# BAAT (Bile acid-CoA:amino acid N-acyltransferase) in Homo sapiens [Q14032]

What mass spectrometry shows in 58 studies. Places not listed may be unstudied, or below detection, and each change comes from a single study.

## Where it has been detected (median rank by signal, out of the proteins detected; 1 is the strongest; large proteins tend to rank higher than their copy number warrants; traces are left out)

  hepatocyte spheroids; no. 170 of 3200 (3 studies, 130 to 390)
  liver spheroids; no. 230 of 3700 (2 studies)
  hepatocytes; no. 230 of 3500 (7 studies, 190 to 460)
  primary hepatocytes; no. 270 of 4900 (3 studies, 180 to 410)
  liver; no. 310 of 4700 (21 studies, middle half 220 to 450)
  liver perfusate; no. 89 of 170 (1 study)
  metastatic pancreatic ductal adenocarcinoma tumor; no. 950 of 7000 (1 study)
  HepaRG cells; no. 580 of 2200 (3 studies, 470 to 1200)
  bile; no. 710 of 2000 (2 studies, 640 to 780)
  liver microtissues; no. 620 of 1300 (1 study)
  bile duct; no. 1600 of 4600 (1 study)
  melanoma cells; no. 2400 of 7400 (1 study)
  liver metastasis; no. 3600 of 7000 (1 study)
  HCCLM3 cells; no. 3600 of 5800 (1 study)
  A549-ACE2 cells; no. 4200 of 6300 (1 study)
  exocrine pancreas parenchyma; no. 4100 of 5900 (1 study)
  A549-ACE2 cells (Homo sapiens with Severe acute respiratory syndrome coronavirus 2); no. 4300 of 6300 (1 study)
  VL-17A cells; no. 4200 of 6100 (1 study)
  A549 cells; no. 4700 of 7300 (4 studies, 2700 to 5400)
  SK-MEL-28 cells; no. 7000 of 11000 (1 study)

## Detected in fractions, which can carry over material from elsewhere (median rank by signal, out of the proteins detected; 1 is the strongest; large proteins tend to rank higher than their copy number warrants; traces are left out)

  liver, mitochondria; no. 88 of 480 (1 study)
  liver, low-speed pellet; no. 240 of 3600 (1 study)
  liver, RIPA-soluble fraction; no. 310 of 2200 (1 study)
  liver, S9 fraction; no. 230 of 850 (1 study)
  liver, RIPA-insoluble fraction; no. 440 of 1600 (1 study)
  liver, microsomes; no. 830 of 3800 (1 study)

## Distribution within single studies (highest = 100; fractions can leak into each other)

  hepatocytes 100, Kupffer cells 12, hepatic stellate cells 1

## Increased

  bleomycin (60 ug/mL, 72 h) vs DMSO control — human A549 lung adenocarcinoma cells — 1.8× (n=5)
  cisplatin vs dimethylformamide vehicle — human A549 lung carcinoma cells — 1.5× (n=5)
  10 mM FAC with copper vs untreated — human Huh7 hepatoma cells — quantified only in 10 mM Cu-FAC (n=4)
  10 mM FAC with copper vs 10 mM FAC alone — human Huh7 hepatoma cells — 2.2× (n=4)
  hepatocellular carcinoma vs intrahepatic cholangiocarcinoma on normal liver — fresh-frozen tumour tissue from patients with liver or bile duct cancers — 7.5× (n=6)
  day 59 duct-like organoids vs day 13 pancreatic progenitors — pancreatic cells differentiated in vitro from human embryonic stem cell line HUES8 — 17× (n=3)

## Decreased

  PR8 wild-type influenza A virus infection vs mock — human A549 cells — 1.9× (n=6)
  high-dose deoxynivalenol vs DMSO vehicle — differentiated human HepaRG hepatocyte-like cells — 2× (n=4)
  serum-free substitute vs fetal bovine serum at seeding, 1 week culture — 3D spheroids of primary human hepatocytes — 1.8× (n=4)
  serum-free substitute vs fetal bovine serum at seeding, 2 weeks culture — 3D spheroids of primary human hepatocytes — 1.7× (n=4)
  serum-free substitute vs fetal bovine serum at seeding, 3 weeks culture — 3D spheroids of primary human hepatocytes — 1.6× (n=4)
  hepatocellular carcinoma tumor vs adjacent non-tumor tissue — liver tissue from patients with hepatocellular carcinoma — 2.8× (n=124)
  hepatocellular carcinoma tumor vs matched adjacent non-tumor tissue — liver tissue of hepatocellular carcinoma patients — 2.6× (n=8)
  lymphocyte-rich hepatocellular carcinoma vs adjacent normal tissue — formalin-fixed paraffin-embedded liver tissue from patients with hepatocellular carcinoma — 2.4× (n=13)
  squamous cell carcinoma vs adenocarcinoma — early-stage non-small cell lung cancer tumours — 1.5× (n=32)

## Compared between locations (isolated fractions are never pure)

  hepatic stellate cells vs hepatocytes — Homo sapiens — 620× lower (n=3)